== A8K005 GTP-binding protein Rheb in Homo sapiens ==

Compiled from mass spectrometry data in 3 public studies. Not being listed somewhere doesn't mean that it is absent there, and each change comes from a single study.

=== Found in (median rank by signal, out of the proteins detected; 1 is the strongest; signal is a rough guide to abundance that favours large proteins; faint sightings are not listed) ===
gingival fibroblasts (Homo sapiens with Human alphaherpesvirus 1) | #1600 of 5200 (1 study)
craniopharyngioma | #2000 of 5300 (1 study)
T2 cells | #2900 of 4700 (1 study)

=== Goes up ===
HSV-1 infection 72 h vs 0 h, in human gingival fibroblasts cultured in vitro: 1.6x (n=3)